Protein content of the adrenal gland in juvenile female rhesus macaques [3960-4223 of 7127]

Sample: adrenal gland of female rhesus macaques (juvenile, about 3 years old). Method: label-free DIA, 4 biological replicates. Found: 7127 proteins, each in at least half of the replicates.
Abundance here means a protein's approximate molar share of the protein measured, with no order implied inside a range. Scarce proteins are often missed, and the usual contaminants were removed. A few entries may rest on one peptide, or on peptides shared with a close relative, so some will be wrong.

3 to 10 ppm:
A0A0H4LVG0 – Immunglobulin light chain variable region
A0A1D5Q131
A0A1D5Q1Z4
A0A1D5Q2D7
A0A1D5Q2R3
A0A1D5Q3P3
A0A1D5Q4H9
A0A1D5Q782
A0A1D5Q7I2
A0A1D5Q7M1
A0A1D5Q7P0
A0A1D5Q938
A0A1D5QBC4 – RNA-binding protein 3
A0A1D5QFG0
A0A1D5QHE4
A0A1D5QKU2
A0A1D5QMY9
A0A1D5QPP4
A0A1D5QQA0
A0A1D5QQI2
A0A1D5QVV4
A0A1D5QWG2
A0A1D5QZD8
A0A1D5QZN6
A0A1D5R2V6
A0A1D5R4G0
A0A1D5R933
A0A1D5RDF7
A0A1D5RED0
A0A1D5RF19
A0A1D5RGR6
A0A1D5RJ58
A0A1D5RK09
AAAS – Aladin
AARS2 – Alanine--tRNA ligase
ABCA1 – P-type phospholipid transporter
ABLIM1 – Actin binding LIM protein 1
AFDN – Afadin
AIFM2 – Ferroptosis suppressor protein 1
ALOX15 – Arachidonate 15-lipoxygenase
APOM – Apolipoprotein M
ARHGEF12 – Rho guanine nucleotide exchange factor 12
ARMC6 – Armadillo repeat-containing protein 6
ARSA – Arylsulfatase A
ATP2B1 – Calcium-transporting ATPase
ATP6V0C – V-type proton ATPase proteolipid subunit
BAG2 – BAG family molecular chaperone regulator 2
BAG3 – BAG family molecular chaperone regulator 3
BET1 – BET1 homolog
C19orf52 – Translocase of inner mitochondrial membrane 29
C1S – Complement C1s subcomponent
C8A – Complement C8 alpha chain
CAAP1 – Caspase activity and apoptosis inhibitor 1
CADM2 – Cell adhesion molecule 2
CCBE1 – Collagen and calcium binding EGF domains 1
CD248 – Endosialin
CDKN2AIP – CDKN2A interacting protein
CEP68 – Centrosomal protein of 68 kDa
CGGBP1 – CGG triplet repeat-binding protein 1
CIAO2A – Cytosolic iron-sulfur assembly component 2A
CKM – Creatine kinase M-type
CNOT11 – CCR4-NOT transcription complex subunit 11
COPS3 – COP9 signalosome complex subunit 3
CPA3 – Carboxypeptidase A3
CPSF2 – Cleavage and polyadenylation specificity factor subunit 2
CRABP1 – Cellular retinoic acid binding protein 1
CRTAC1 – Cartilage acidic protein 1
CSPG4 – Chondroitin sulfate proteoglycan 4
DBN1 – Drebrin
DDX49 – Probable ATP-dependent RNA helicase DDX49
DGAT1 – O-acyltransferase
DHX34 – Probable ATP-dependent RNA helicase DHX34
DIP2A – Disco interacting A
DMAC2L – ATP synthase subunit s, mitochondrial
DNAAF10 – Dynein axonemal assembly factor 10
DNAJB2 – DnaJ heat shock protein family (Hsp40) member B2
DPH5 – diphthine methyl ester synthase
EDIL3 – EGF-like repeat and discoidin I-like domain-containing protein 3
EFHD2 – EF-hand domain family member D2
EFR3A – Protein EFR3 homolog A
EGK_02112 – Guanine nucleotide-binding protein subunit gamma
EGK_02151 – ATP-binding cassette sub-family B member 10, mitochondrial
EGK_02846 – Ig-like domain-containing protein
EGK_05556 – Ig-like domain-containing protein
EGK_05685 – Uncharacterized protein
EGK_06282 – Nucleoporin Nup160
EGK_06651 – Arf-GAP with Rho-GAP domain, ANK repeat and PH domain-containing protein 1
EGK_07189 – Protein transport protein sec16
EGK_07272 – Laminin subunit gamma-3
EGK_07398 – Kinesin-like protein
EGK_07445 – Uncharacterized protein
EGK_08151 – Uncharacterized protein
EGK_08730 – GH3 domain-containing protein
EGK_09382 – Bis(monoacylglycero)phosphate synthase CLN5
EGK_10094 – Ferredoxin-2, mitochondrial
EGK_11325 – ADP-ribosylhydrolase ARH1
EGK_11359 – E3 ubiquitin-protein ligase
EGK_11687 – Elongator complex protein 6
EGK_16371 – OTU deubiquitinase with linear linkage specificity
EGK_16541 – Neurolysin, mitochondrial
EGK_17485 – Ubiquitin carboxyl-terminal hydrolase 8
EGK_18054 – Importin N-terminal domain-containing protein
EGK_19405 – Nucleolar GTP-binding protein 1
EGK_19943 – Uncharacterized protein
EGK_20313 – mitogen-activated protein kinase kinase kinase
EGK_20888 – Cullin-4B
EGK_21334 – CF120 protein
EGK_21338 – Ig-like domain-containing protein
EIF2B5 – Translation initiation factor eIF2B subunit epsilon
EIF2D – Eukaryotic translation initiation factor 2D
EIF4EBP3 – Eukaryotic translation initiation factor 4E binding protein 3
ELANE – Elastase, neutrophil expressed
EXOC3L2 – Exocyst complex component 3 like 2
EXOSC4 – Exosome complex component RRP41
F6QES9
F6SXG0
F6TAX3
F6W9R6
F6YRM1
F7AGC5
F7AS16
F7EXV9
F7GKC7
F7GKY1
F7GTA6
F7GUZ8
F7GZF7
F7H5T4
F7HGX9
F7HJI6
FCHO2 – F-BAR domain only protein 2
FERRY3 – FERRY endosomal RAB5 effector complex subunit 3
FHIP2B – FHF complex subunit HOOK interacting protein 2B
FHL3 – Four and a half LIM domains protein 3
G7N6Y5 – Glycerol-3-phosphate dehydrogenase [NAD(+)]
G7N927
GALNT16 – Polypeptide N-acetylgalactosaminyltransferase
GATM – Glycine amidinotransferase
GCHFR – GTP cyclohydrolase 1 feedback regulatory protein
GFM2 – Ribosome-releasing factor 2, mitochondrial
GID8 – GID complex subunit 8 homolog
GLB1L – Beta-galactosidase-1-like protein
GOLT1B – Golgi transport 1B
GPLD1 – Phosphatidylinositol-glycan-specific phospholipase D
GRIPAP1 – GRIP1 associated protein 1
GSDMD – Gasdermin D
GULP1 – PTB domain-containing engulfment adapter protein 1
H9H423
HDHD3 – Haloacid dehalogenase-like hydrolase domain-containing protein 3
IGSF1 – Immunoglobulin superfamily member 1
IKBKG – NF-kappa-B essential modulator
INPP4A – Inositol polyphosphate-4-phosphatase type I A
INTS1 – Integrator complex subunit 1
IRF2BP1 – Interferon regulatory factor 2-binding protein 1
IWS1 – Protein IWS1 homolog
JUNB – Transcription factor JunB
KIF13B – Kinesin family member 13B
L1CAM – Neural cell adhesion molecule L1
LMCD1 – LIM and cysteine-rich domains protein 1
LOC100430319 – PZP alpha-2-macroglobulin like
LOC707412 – Carboxylic ester hydrolase
LOC718510 – Phospholipase A2 group IVC
LRRC40 – Leucine-rich repeat-containing protein 40
LYZF1 – Lysozyme C
MACF1 – Microtubule actin crosslinking factor 1
Mamu-A4 – MHC class I antigen
MAN2A2 – Alpha-mannosidase
MAPT – Microtubule-associated protein
MB – Myoglobin
MEIS1 – Homeobox protein Meis1
MGMT – Methylated-DNA--protein-cysteine methyltransferase
MORF4L2 – Mortality factor 4-like protein 2
MRPL33 – Large ribosomal subunit protein bL33m
MSH6 – DNA mismatch repair protein
MSMO1 – C-4 methylsterol oxidase isoform 1
MTCP1NB – Cx9C motif-containing protein 4
MTIF3 – Translation initiation factor IF-3, mitochondrial
NDN – Necdin
NFKB1 – Nuclear factor NF-kappa-B p105 subunit
NHSL3 – NHS like 3
NISCH – Nischarin
NOB1 – RNA-binding protein NOB1
NOC3L – Nucleolar complex protein 3 homolog
NOP2 – Nucleolar protein 1
NQO2 – Ribosyldihydronicotinamide dehydrogenase [quinone]
NRBP1 – Nuclear receptor-binding protein
NRGN – Neurogranin
NRP1 – Neuropilin
NT5DC1 – 5'-nucleotidase domain-containing protein 1
NUP62 – Nuclear pore glycoprotein p62
OXR1 – Oxidation resistance protein 1
PAAF1 – Proteasomal ATPase associated factor 1
PDXP – Chronophin
PHF1 – PHD finger protein 1
PHF6 – PHD finger protein 6
PHGDH – D-3-phosphoglycerate dehydrogenase
PIGB – Mannosyltransferase
PKD1 – Polycystin-1
PKLR – Pyruvate kinase
PMF1 – Polyamine-modulated factor 1 isoform 2
POLR2C – DNA-directed RNA polymerase II subunit RPB3
POMGNT1 – Protein O-linked-mannose beta-1,2-N-acetylglucosaminyltransferase
POSTN – Periostin
PPIL4 – Peptidyl-prolyl cis-trans isomerase
PPM1B – Protein phosphatase 1B
PPM1E – Protein phosphatase 1E
PPP1R2 – Protein phosphatase 1 regulatory inhibitor subunit 2
PPP1R9B – Protein phosphatase 1 regulatory subunit 9B
PRKCE – Protein kinase C epsilon type
PRP4K – Serine/threonine-protein kinase PRP4 homolog
PRPSAP1 – Phosphoribosyl pyrophosphate synthase-associated protein 1
PSD3 – PH and SEC7 domain-containing protein 3 isoform b
PTPN2 – Tyrosine-protein phosphatase non-receptor type
PTS – 6-pyruvoyl tetrahydrobiopterin synthase
PUS1 – Pseudouridylate synthase 1 homolog
PYGL – Alpha-1,4 glucan phosphorylase
RAB20 – Ras-related protein Rab-20
RANBP6 – Ran-binding protein 6
RBM22 – Pre-mRNA-splicing factor RBM22
RBM26 – RNA-binding protein 26
RDH5 – Biogenesis of lysosome-related organelles complex 1 subunit 1
RFK – Riboflavin kinase
RING1 – E3 ubiquitin-protein ligase RING1
RNF170 – E3 ubiquitin-protein ligase RNF170
RNF25 – Ring finger protein 25
RNLS – Renalase, FAD dependent amine oxidase
RPIA – Ribose-5-phosphate isomerase
SCFD2 – Sec1 family domain containing 2
SEPSECS – O-phosphoseryl-tRNA(Sec) selenium transferase
SH3GL2 – SH3 domain containing GRB2 like 2, endophilin A1
SLC27A2 – long-chain-fatty-acid--CoA ligase
SLC39A11 – Zinc transporter ZIP11
SMNDC1 – Survival of motor neuron-related-splicing factor 30
SNRPB2 – Small nuclear ribonucleoprotein polypeptide B2
SPRYD7 – SPRY domain-containing protein 7
STRN – Striatin
STRN4 – Striatin-4
STX8 – Syntaxin-8
SUPT6H – Transcription elongation factor SPT6
SYN1 – Synapsin-1
TACO1 – Translational activator of cytochrome c oxidase 1
TBL1X – Transducin beta like 1 X-linked
THOC3 – THO complex subunit 3
THOC6 – THO complex subunit 6
TMEM147 – BOS complex subunit TMEM147
TMEM14B – Transmembrane protein 14C
TNS2 – Tensin-2
TP73 – Tumor protein p73
TSC22D4 – TSC22 domain family member 4
UBE2A – E2 ubiquitin-conjugating enzyme
UBL4A – Ubiquitin like 4A
USP11 – ubiquitinyl hydrolase 1
VKORC1L1 – vitamin-K-epoxide reductase (warfarin-sensitive)
VPS16 – Vacuolar protein sorting-associated protein 16 homolog
VPS39 – VPS39 subunit of HOPS complex
VPS51 – Vacuolar protein sorting-associated protein 51 homolog
WASHC3 – WASH complex subunit 3
WDFY1 – WD repeat and FYVE domain-containing protein 1
WDR44 – WD repeat-containing protein 44
WFS1 – Wolframin
WRNIP1 – ATPase WRNIP1
YME1L1 – ATP-dependent zinc metalloprotease YME1L1
YRDC – Threonylcarbamoyl-AMP synthase
YY1 – YY1 transcription factor